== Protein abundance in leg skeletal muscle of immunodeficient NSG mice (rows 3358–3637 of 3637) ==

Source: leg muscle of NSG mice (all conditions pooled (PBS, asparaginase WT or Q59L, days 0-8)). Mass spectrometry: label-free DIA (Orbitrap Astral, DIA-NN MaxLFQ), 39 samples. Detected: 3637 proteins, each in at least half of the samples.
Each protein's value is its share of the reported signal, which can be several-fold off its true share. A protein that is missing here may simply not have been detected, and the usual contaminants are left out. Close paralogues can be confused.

rank	symbol	protein id	protein name	amount (ppm)	seen in
3358	Acsf2	Q8VCW8	Medium-chain acyl-CoA ligase ACSF2, mitochondrial	4.7	22/39
3359	Igfals	P70389	Insulin-like growth factor-binding protein complex acid labile subunit	4.7	25/39
3360	Nrp1	P97333	Neuropilin-1	4.7	28/39
3361	Pomgnt2	Q8BW41	Protein O-linked-mannose beta-1,4-N-acetylglucosaminyltransferase 2	4.7	32/39
3362	Shc1	P98083	SHC-transforming protein 1	4.7	29/39
3363	Elmod2	Q8BGF6	ELMO domain-containing protein 2	4.6	24/39
3364	Ppp6r2	Q8R3Q2	Serine/threonine-protein phosphatase 6 regulatory subunit 2	4.6	25/39
3365	Ciao2a	Q9DCL2	Cytosolic iron-sulfur assembly component 2A	4.6	24/39
3366	Parp4	E9PYK3	Protein mono-ADP-ribosyltransferase PARP4	4.6	22/39
3367	Kif13a	Q9EQW7	Kinesin-like protein KIF13A	4.6	26/39
3368	Fto	Q8BGW1	Alpha-ketoglutarate-dependent dioxygenase FTO	4.6	30/39
3369	Dnajc30	P59041	DnaJ homolog subfamily C member 30, mitochondrial	4.6	24/39
3370	Col5a2	Q3U962	Collagen alpha-2(V) chain	4.6	23/39
3371	Odr4	Q4PJX1	Protein odr-4 homolog	4.6	23/39
3372	Cgnl1	Q6AW69	Cingulin-like protein 1	4.6	20/39
3373	Sun1	Q9D666	SUN domain-containing protein 1	4.6	28/39
3374	Cpsf1	Q9EPU4	Cleavage and polyadenylation specificity factor subunit 1	4.6	23/39
3375	Sh3bgrl2	Q8BG73	SH3 domain-binding glutamic acid-rich-like protein 2	4.6	23/39
3376	Clec10a	P49300	C-type lectin domain family 10 member A	4.6	20/39
3377	Rnf25	Q9QZR0	E3 ubiquitin-protein ligase RNF25	4.6	27/39
3378	Ache	P21836	Acetylcholinesterase	4.6	25/39
3379	Psme3ip1	Q91WE2	PSME3-interacting protein	4.6	20/39
3380	Sil1	Q9EPK6	Nucleotide exchange factor SIL1	4.6	28/39
3381	Il16	O54824	Pro-interleukin-16	4.5	26/39
3382	Tbc1d5	Q80XQ2	TBC1 domain family member 5	4.5	26/39
3383	Mrtfb	P59759	Myocardin-related transcription factor B	4.5	24/39
3384	Glyr1	Q922P9	Cytokine-like nuclear factor N-PAC	4.5	21/39
3385	Atp6ap1	Q9R1Q9	V-type proton ATPase subunit S1	4.5	23/39
3386	Tex264	E9Q137	Testis-expressed protein 264 homolog	4.5	23/39
3387	Micu1	Q8VCX5	Calcium uptake protein 1, mitochondrial	4.5	32/39
3388	Gabarapl2	P60521	Gamma-aminobutyric acid receptor-associated protein-like 2	4.5	26/39
3389	Neurl2	Q9D0S4	Neuralized-like protein 2	4.5	26/39
3390	Arhgef1	Q61210	Rho guanine nucleotide exchange factor 1	4.5	21/39
3391	Wnk2	Q3UH66	Serine/threonine-protein kinase WNK2	4.5	27/39
3392	Atg9a	Q68FE2	Autophagy-related protein 9A	4.5	21/39
3393	Polr1c	P52432	DNA-directed RNA polymerases I and III subunit RPAC1	4.5	26/39
3394	Fnbp1	Q80TY0	Formin-binding protein 1	4.5	27/39
3395	Ube2z	Q3UE37	Ubiquitin-conjugating enzyme E2 Z	4.5	26/39
3396	Emilin1	Q99K41	EMILIN-1	4.5	22/39
3397	Xpo1	Q6P5F9	Exportin-1	4.5	23/39
3398	Dnajb1	Q9QYJ3	DnaJ homolog subfamily B member 1	4.5	24/39
3399	Ppp1r18	Q8BQ30	Phostensin	4.5	20/39
3400	Otud7b	B2RUR8	OTU domain-containing protein 7B	4.4	25/39
3401	Pxdn	Q3UQ28	Peroxidasin homolog	4.4	29/39
3402	Birc2	Q62210	Baculoviral IAP repeat-containing protein 2	4.4	29/39
3403	Lhpp	Q9D7I5	Phospholysine phosphohistidine inorganic pyrophosphate phosphatase	4.4	24/39
3404	Igfbp5	Q07079	Insulin-like growth factor-binding protein 5	4.4	28/39
3405	Scgb1b2	O35176	ABPA2	4.4	24/39
3406	Ak4	Q9WUR9	Adenylate kinase 4, mitochondrial	4.4	21/39
3407	Trappc12	Q8K2L8	Trafficking protein particle complex subunit 12	4.4	22/39
3408	Cct6b	Q61390	T-complex protein 1 subunit zeta-2	4.4	20/39
3409	Ythdf1	P59326	YTH domain-containing family protein 1	4.4	30/39
3410	Rnls	A7RDN6	Renalase	4.4	29/39
3411	Nfxl1	E9Q8I7	Nuclear transcription factor, X-box binding-like 1	4.4	20/39
3412	Rbm26	Q6NZN0	RNA-binding protein 26	4.4	24/39
3413	Pawr	Q925B0	PRKC apoptosis WT1 regulator protein	4.3	21/39
3414	Rex1bd	Q9CYZ6	Required for excision 1-B domain-containing protein	4.3	28/39
3415	Slc7a6os	Q7TPE5	Probable RNA polymerase II nuclear localization protein SLC7A6OS	4.3	36/39
3416	Mrpl2	Q9D773	Large ribosomal subunit protein uL2m	4.3	21/39
3417	Ctbs	Q8R242	Di-N-acetylchitobiase	4.3	24/39
3418	Mlf1	Q9QWV4	Myeloid leukemia factor 1	4.3	23/39
3419	Phospho2	Q9D9M5	Pyridoxal phosphate phosphatase PHOSPHO2	4.3	22/39
3420	Cd200	O54901	OX-2 membrane glycoprotein	4.3	28/39
3421	Plxnb2	B2RXS4	Plexin-B2	4.3	20/39
3422	Gtf2i	Q9ESZ8	General transcription factor II-I	4.3	21/39
3423	Txnip	Q8BG60	Thioredoxin-interacting protein	4.3	29/39
3424	Srsf10	Q9R0U0	Serine/arginine-rich splicing factor 10	4.3	20/39
3425	Skic2	Q6NZR5	Superkiller complex protein 2	4.3	22/39
3426	Ggt5	Q9Z2A9	Glutathione hydrolase 5 proenzyme	4.3	21/39
3427	Gprc5c	Q8K3J9	G-protein coupled receptor family C group 5 member C	4.3	25/39
3428	Mapk8	Q91Y86	Mitogen-activated protein kinase 8	4.2	23/39
3429	Sepsecs	Q6P6M7	O-phosphoseryl-tRNA(Sec) selenium transferase	4.2	21/39
3430	Tmed7	D3YZZ5	Transmembrane emp24 domain-containing protein 7	4.2	28/39
3431	Arhgef17	Q80U35	Rho guanine nucleotide exchange factor 17	4.2	20/39
3432	Serpina3c	P29621	Serine protease inhibitor A3C	4.2	22/39
3433	Bax	Q07813	Apoptosis regulator BAX	4.2	22/39
3434	Snx4	Q91YJ2	Sorting nexin-4	4.2	20/39
3435	Ptpn23	Q6PB44	Tyrosine-protein phosphatase non-receptor type 23	4.2	23/39
3436	Fuca1	Q99LJ1	Tissue alpha-L-fucosidase	4.2	20/39
3437	Ermp1	Q3UVK0	Endoplasmic reticulum metallopeptidase 1	4.1	24/39
3438	Prpf3	Q922U1	U4/U6 small nuclear ribonucleoprotein Prp3	4.1	23/39
3439	Sltm	Q8CH25	SAFB-like transcription modulator	4.1	21/39
3440	Ube2f	Q9CY34	NEDD8-conjugating enzyme UBE2F	4.1	32/39
3441	Trim32	Q8CH72	E3 ubiquitin-protein ligase TRIM32	4.1	25/39
3442	Nckipsd	Q9ESJ4	NCK-interacting protein with SH3 domain	4.1	22/39
3443	Fyttd1	Q91Z49	UAP56-interacting factor	4.1	29/39
3444	Dnmt1	P13864	DNA (cytosine-5)-methyltransferase 1	4.1	20/39
3445	Polr2e	Q80UW8	DNA-directed RNA polymerases I, II, and III subunit RPABC1	4.1	27/39
3446	Styxl2	Q148W8	Serine/threonine/tyrosine-interacting-like protein 2	4.1	29/39
3447	Rnase4	Q9JJH1	Ribonuclease 4	4	20/39
3448	Mical3	Q8CJ19	[F-actin]-monooxygenase MICAL3	4	21/39
3449	Nemf	Q8CCP0	Ribosome quality control complex subunit NEMF	4	23/39
3450	Them6	Q80ZW2	Protein THEM6	4	23/39
3451	Rpl11	Q9CXW4	Large ribosomal subunit protein uL5	4	23/39
3452	Pde4d	Q01063	3',5'-cyclic-AMP phosphodiesterase 4D	4	23/39
3453	Cdc42bpb	Q7TT50	Serine/threonine-protein kinase MRCK beta	3.9	20/39
3454	Nat9	Q3UG98	Alpha/beta-tubulin-N-acetyltransferase 9	3.9	27/39
3455	Niban2	Q8R1F1	Protein Niban 2	3.9	20/39
3456	Nt5c2	Q3V1L4	Cytosolic purine 5'-nucleotidase	3.9	21/39
3457	Cd5l	Q9QWK4	CD5 antigen-like	3.9	22/39
3458	Nubp2	Q9R061	Cytosolic Fe-S cluster assembly factor NUBP2	3.9	21/39
3459	Ssu72	Q9CY97	RNA polymerase II subunit A C-terminal domain phosphatase SSU72	3.9	24/39
3460	Ppp2r5d	Q7TNL5	Serine/threonine-protein phosphatase 2A 56 kDa regulatory subunit	3.9	23/39
3461	Clip2	Q9Z0H8	CAP-Gly domain-containing linker protein 2	3.9	20/39
3462	Rpl19	P84099	Large ribosomal subunit protein eL19	3.9	24/39
3463	Gm2a	Q60648	Ganglioside GM2 activator	3.9	21/39
3464	Stx17	Q9D0I4	Syntaxin-17	3.9	24/39
3465	Dcaf5	Q80T85	DDB1- and CUL4-associated factor 5	3.9	22/39
3466	Hmgcs1	Q8JZK9	Hydroxymethylglutaryl-CoA synthase, cytoplasmic	3.8	27/39
3467	Frg1	P97376	Protein FRG1	3.8	20/39
3468	Enpp5	Q9EQG7	Ectonucleotide pyrophosphatase/phosphodiesterase family member 5	3.8	25/39
3469	Ubtf	P25976	Nucleolar transcription factor 1	3.8	25/39
3470	Slc25a51	Q5HZI9	Mitochondrial nicotinamide adenine dinucleotide transporter SLC25A51	3.8	20/39
3471	Aldh1a2	Q62148	Retinal dehydrogenase 2	3.8	21/39
3472	Islr	Q6GU68	Immunoglobulin superfamily containing leucine-rich repeat protein	3.8	20/39
3473	Ranbp10	Q6VN19	Ran-binding protein 10	3.8	26/39
3474	Elp1	Q7TT37	Elongator complex protein 1	3.8	24/39
3475	Actr3b	Q641P0	Actin-related protein 3B	3.8	20/39
3476	Olfml3	Q8BK62	Olfactomedin-like protein 3	3.8	25/39
3477	Golga5	Q9QYE6	Golgin subfamily A member 5	3.8	21/39
3478	Nudt13	Q8JZU0	NAD(P)H pyrophosphatase NUDT13, mitochondrial	3.8	24/39
3479	Kti12	Q9D1R2	Protein KTI12 homolog	3.8	27/39
3480	Ark2n	Q8BH50	Protein ARK2N	3.7	29/39
3481	Rcc2	Q8BK67	Protein RCC2	3.7	24/39
3482	Mrpl53	Q9D1H8	Large ribosomal subunit protein mL53	3.7	20/39
3483	Usp25	P57080	Ubiquitin carboxyl-terminal hydrolase 25	3.7	20/39
3484	Mars2	Q499X9	Methionine--tRNA ligase, mitochondrial	3.7	30/39
3485	Semg1	Q8BS30	Semenogelin 1	3.7	20/39
3486	Ocrl	Q6NVF0	Inositol polyphosphate 5-phosphatase OCRL	3.7	24/39
3487	Kiaa1549	Q68FD9	UPF0606 protein KIAA1549	3.7	25/39
3488	Parvb	Q9ES46	Beta-parvin	3.7	22/39
3489	Ncstn	P57716	Nicastrin	3.7	26/39
3490	Pi16	Q9ET66	Peptidase inhibitor 16	3.7	22/39
3491	Git1	Q68FF6	ARF GTPase-activating protein GIT1	3.7	22/39
3492	Cnn2	Q08093	Calponin-2	3.7	20/39
3493	Kiaa1671	Q8BRV5	Uncharacterized protein KIAA1671	3.7	29/39
3494	Vamp7	P70280	Vesicle-associated membrane protein 7	3.6	26/39
3495	Ap2s1	P62743	AP-2 complex subunit sigma	3.6	22/39
3496	Wars2	Q9CYK1	Tryptophan--tRNA ligase, mitochondrial	3.6	26/39
3497	Rnf113a2	Q14B01	Ring finger protein 113A2	3.6	26/39
3498	Calcoco1	Q8CGU1	Calcium-binding and coiled-coil domain-containing protein 1	3.6	22/39
3499	Thoc6	Q5U4D9	THO complex subunit 6 homolog	3.6	23/39
3500	Pacs1	Q8K212	Phosphofurin acidic cluster sorting protein 1	3.6	24/39
3501	Abcc4	E9Q236	ATP-binding cassette sub-family C member 4	3.5	23/39
3502	Gcat	O88986	2-amino-3-ketobutyrate coenzyme A ligase, mitochondrial	3.5	22/39
3503	Map6	Q7TSJ2	Microtubule-associated protein 6	3.5	26/39
3504	Rab3gap2	Q8BMG7	Rab3 GTPase-activating protein non-catalytic subunit	3.5	20/39
3505	Dab2ip	Q3UHC7	Disabled homolog 2-interacting protein	3.5	21/39
3506	Ptgs1	P22437	Prostaglandin G/H synthase 1	3.5	23/39
3507	Fam114a1	Q9D281	Protein Noxp20	3.5	21/39
3508	Ranbp9	P69566	Ran-binding protein 9	3.5	20/39
3509	Wfs1	P56695	Wolframin	3.5	22/39
3510	Alg3	Q8K2A8	Dol-P-Man:Man(5)GlcNAc(2)-PP-Dol alpha-1,3-mannosyltransferase	3.5	25/39
3511	Akap6	E9Q9K8	A-kinase anchor protein 6	3.5	26/39
3512	Mrps7	Q80X85	Small ribosomal subunit protein uS7m	3.5	22/39
3513	Nxf1	Q99JX7	Nuclear RNA export factor 1	3.5	21/39
3514	Aup1	P70295	Lipid droplet-regulating VLDL assembly factor AUP1	3.5	25/39
3515	Mcl1	P97287	Induced myeloid leukemia cell differentiation protein Mcl-1 homolog	3.4	22/39
3516	Abcc1	O35379	Multidrug resistance-associated protein 1	3.4	21/39
3517	Adck1	Q9D0L4	AarF domain-containing protein kinase 1	3.4	20/39
3518	Mblac1	Q8BWY4	Metallo-beta-lactamase domain-containing protein 1	3.4	26/39
3519	Diablo	Q9JIQ3	Diablo IAP-binding mitochondrial protein	3.4	24/39
3520	Tpsb2	P21845	Tryptase beta-2	3.4	20/39
3521	Ash2l	Q91X20	Set1/Ash2 histone methyltransferase complex subunit ASH2	3.4	20/39
3522	Commd1	Q8K4M5	COMM domain-containing protein 1	3.4	23/39
3523	Stk38l	Q7TSE6	Serine/threonine-protein kinase 38-like	3.3	23/39
3524	Pycr3	Q9DCC4	Pyrroline-5-carboxylate reductase 3	3.3	25/39
3525	Guf1	Q8C3X4	Translation factor Guf1, mitochondrial	3.3	20/39
3526	Lrrc57	Q9D1G5	Leucine-rich repeat-containing protein 57	3.3	26/39
3527	Mmp2	P33434	72 kDa type IV collagenase	3.3	21/39
3528	Dis3l	Q8C0S1	DIS3-like exonuclease 1	3.3	21/39
3529	Entpd2	O55026	Ectonucleoside triphosphate diphosphohydrolase 2	3.3	24/39
3530	Ubtd1	Q91WB7	Ubiquitin domain-containing protein 1	3.3	20/39
3531	Cggbp1	Q8BHG9	CGG triplet repeat-binding protein 1	3.3	23/39
3532	Hacd3	Q8K2C9	Very-long-chain (3R)-3-hydroxyacyl-CoA dehydratase 3	3.3	21/39
3533	Pex5	O09012	Peroxisomal targeting signal 1 receptor	3.2	23/39
3534	Ube4a	E9Q735	Ubiquitin conjugation factor E4 A	3.2	27/39
3535	Dvl2	Q60838	Segment polarity protein dishevelled homolog DVL-2	3.2	22/39
3536	Btd	Q8CIF4	Biotinidase	3.2	21/39
3537	Arhgap12	Q8C0D4	Rho GTPase-activating protein 12	3.2	24/39
3538	Itgav	P43406	Integrin alpha-V	3.2	22/39
3539	Celf2	Q9Z0H4	CUGBP Elav-like family member 2	3.2	26/39
3540	Tsc1	Q9EP53	Hamartin	3.2	23/39
3541	Fam98a	Q3TJZ6	Protein FAM98A	3.1	24/39
3542	Ptar1	A0A494B9V8	Protein prenyltransferase alpha subunit repeat containing 1	3.1	22/39
3543	Aqp4	P55088	Aquaporin-4	3.1	25/39
3544	Golga1	Q9CW79	Golgin subfamily A member 1	3.1	22/39
3545	Lyrm9	Q3UN90	LYR motif-containing protein 9	3.1	21/39
3546	Cox16	Q9CR63	Cytochrome c oxidase assembly protein COX16 homolog, mitochondrial	3.1	21/39
3547	Ift25	Q9D6H2	Intraflagellar transport protein 25 homolog	3.1	21/39
3548	Impa2	Q91UZ5	Inositol monophosphatase 2	3.1	22/39
3549	Pdia5	Q921X9	Protein disulfide-isomerase A5	3.1	22/39
3550	Dnajc15	Q78YY6	DnaJ homolog subfamily C member 15	3	24/39
3551	Ap3m1	Q9JKC8	AP-3 complex subunit mu-1	3	21/39
3552	Gng12	Q9DAS9	Guanine nucleotide-binding protein G(I)/G(S)/G(O) subunit gamma-12	3	21/39
3553	Itpkb	B2RXC2	Kinase	3	22/39
3554	Kif1a	P33173	Kinesin-like protein KIF1A	3	21/39
3555	Ciao3	Q7TMW6	Cytosolic iron-sulfur assembly component 3	3	23/39
3556	Lmf1	Q3U3R4	Lipase maturation factor 1	3	20/39
3557	Fkbp14	P59024	Peptidyl-prolyl cis-trans isomerase FKBP14	3	20/39
3558	Insr	P15208	Insulin receptor	3	22/39
3559	Sumf1	Q8R0F3	Formylglycine-generating enzyme	3	22/39
3560	Thoc3	Q8VE80	THO complex subunit 3	3	22/39
3561	Sphk2	Q9JIA7	Sphingosine kinase 2	3	22/39
3562	Fkbp10	Q61576	Peptidyl-prolyl cis-trans isomerase FKBP10	3	22/39
3563	Asb16	Q8VHS5	Ankyrin repeat and SOCS box protein 16	3	22/39
3564	Pigk	Q9CXY9	GPI-anchor transamidase	3	23/39
3565	Git2	Q9JLQ2	ARF GTPase-activating protein GIT2	2.9	22/39
3566	Pklr	P53657	Pyruvate kinase PKLR	2.9	20/39
3567	Tab1	Q8CF89	TGF-beta-activated kinase 1 and MAP3K7-binding protein 1	2.9	22/39
3568	Hmgb3	O54879	High mobility group protein B3	2.9	21/39
3569	Sash1	P59808	SAM and SH3 domain-containing protein 1	2.9	20/39
3570	Sipa1	P46062	Signal-induced proliferation-associated protein 1	2.9	20/39
3571	Nde1	Q9CZA6	Nuclear distribution protein nudE homolog 1	2.8	22/39
3572	Scrn1	Q9CZC8	Secernin-1	2.8	24/39
3573	RO60	O08848	RNA-binding protein Ro60	2.8	24/39
3574	Zfand2b	Q91X58	AN1-type zinc finger protein 2B	2.8	28/39
3575	Nfic	P70255	Nuclear factor 1 C-type	2.8	20/39
3576	Slc44a2	Q8BY89	Choline transporter-like protein 2	2.8	24/39
3577	Dph5	Q9CWQ0	Diphthine methyl ester synthase	2.8	22/39
3578	Max	P28574	Protein max	2.8	21/39
3579	Capn7	Q9R1S8	Calpain-7	2.8	22/39
3580	Ergic1	Q9DC16	Endoplasmic reticulum-Golgi intermediate compartment protein 1	2.8	22/39
3581	Brox	Q8K2Q7	BRO1 domain-containing protein BROX	2.8	22/39
3582	Cox15	Q8BJ03	Heme A synthase COX15	2.8	21/39
3583	Commd7	Q8BG94	COMM domain-containing protein 7	2.7	22/39
3584	Aars2	Q14CH7	Alanine--tRNA ligase, mitochondrial	2.7	21/39
3585	Mlst8	Q9DCJ1	Target of rapamycin complex subunit LST8	2.7	22/39
3586	Zcchc8	Q9CYA6	Zinc finger CCHC domain-containing protein 8	2.7	20/39
3587	Scyl2	Q8CFE4	SCY1-like protein 2	2.7	21/39
3588	Rasa3	Q60790	Ras GTPase-activating protein 3	2.7	20/39
3589	Champ1	Q8K327	Chromosome alignment-maintaining phosphoprotein 1	2.7	20/39
3590	Hmbs	P22907	Porphobilinogen deaminase	2.7	23/39
3591	Bcas3	Q8CCN5	BCAS3 microtubule associated cell migration factor	2.7	22/39
3592	Thap4	Q6P3Z3	Peroxynitrite isomerase THAP4	2.7	20/39
3593	Dennd10	Q9D8N2	DENN domain-containing protein 10	2.7	23/39
3594	Lrsam1	Q80ZI6	E3 ubiquitin-protein ligase LRSAM1	2.6	23/39
3595	Hemk2	Q6SKR2	Methyltransferase HEMK2	2.6	22/39
3596	Arhgef6	Q8K4I3	Rho guanine nucleotide exchange factor 6	2.6	23/39
3597	Zfyve1	Q810J8	Zinc finger FYVE domain-containing protein 1	2.6	22/39
3598	Slc25a19	Q9DAM5	Mitochondrial thiamine pyrophosphate carrier	2.6	24/39
3599	Wdr45	Q91VM3	WD repeat domain phosphoinositide-interacting protein 4	2.6	20/39
3600	Frmd8	Q3UFK8	FERM domain-containing protein 8	2.6	20/39
3601	Nrip2	Q9JHR9	Nuclear receptor-interacting protein 2	2.5	21/39
3602	Gpaa1	Q9WTK3	GPI-anchor transamidase component GPAA1	2.5	20/39
3603	Rbck1	Q9WUB0	RanBP-type and C3HC4-type zinc finger-containing protein 1	2.5	22/39
3604	Shoc2	O88520	Leucine-rich repeat protein SHOC-2	2.5	25/39
3605	Cdc73	Q8JZM7	Parafibromin	2.5	20/39
3606	Ctps2	P70303	CTP synthase 2	2.4	20/39
3607	Fam210a	Q8BGY7	Protein FAM210A	2.4	22/39
3608	Phlda3	Q9WV95	Pleckstrin homology-like domain family A member 3	2.4	21/39
3609	Map2k7	Q8CE90	Dual specificity mitogen-activated protein kinase kinase 7	2.4	22/39
3610	Nudt15	Q8BG93	Nucleotide triphosphate diphosphatase NUDT15	2.4	21/39
3611	Zbtb20	Q8K0L9	Zinc finger and BTB domain-containing protein 20	2.4	22/39
3612	Klhl22	Q99JN2	Kelch-like protein 22	2.4	24/39
3613	Stambp	Q9CQ26	STAM-binding protein	2.3	20/39
3614	Phactr4	Q501J7	Phosphatase and actin regulator 4	2.3	22/39
3615	Pus7	Q91VU7	Pseudouridylate synthase 7 homolog	2.3	22/39
3616	Npc1	O35604	NPC intracellular cholesterol transporter 1	2.3	20/39
3617	Gbp2	Q9Z0E6	Guanylate-binding protein 2	2.3	20/39
3618	Nova1	Q9JKN6	RNA-binding protein Nova-1	2.2	20/39
3619	Znf598	Q80YR4	E3 ubiquitin-protein ligase ZNF598	2.1	20/39
3620	Ppm1k	Q8BXN7	Protein phosphatase Mn(2+)-dependent 1K	2.1	21/39
3621	Dvl1	P51141	Segment polarity protein dishevelled homolog DVL-1	2.1	21/39
3622	Commd10	Q8JZY2	COMM domain-containing protein 10	2.1	20/39
3623	Agps	Q8C0I1	Alkyldihydroxyacetonephosphate synthase, peroxisomal	2.1	20/39
3624	Samd4a	Q8CBY1	Protein Smaug homolog 1	2.1	23/39
3625	Fdx2	Q9CPW2	Ferredoxin-2, mitochondrial	2.1	23/39
3626	Rnf2	Q9CQJ4	E3 ubiquitin-protein ligase RING2	2	20/39
3627	Armc8	Q9DBR3	Armadillo repeat-containing protein 8	2	21/39
3628	Ebna1bp2	Q9D903	Probable rRNA-processing protein EBP2	1.9	22/39
3629	Gorasp2	Q99JX3	Golgi reassembly-stacking protein 2	1.8	20/39
3630	Pltp	P55065	Phospholipid transfer protein	1.8	21/39
3631	Slc25a35	Q5SWT3	Solute carrier family 25 member 35	1.8	20/39
3632	Proc	P33587	Vitamin K-dependent protein C	1.8	23/39
3633	Klhl30	Q8C3F7	Kelch-like protein 30	1.6	20/39
3634	Mpdu1	Q9R0Q9	Mannose-P-dolichol utilization defect 1 protein	1.5	21/39
3635	Pja2	Q80U04	E3 ubiquitin-protein ligase Praja-2	1.4	20/39
3636	Golt1b	Q9CR60	Vesicle transport protein GOT1B	1.2	21/39
3637	Arsb	P50429	Arylsulfatase B	1.2	20/39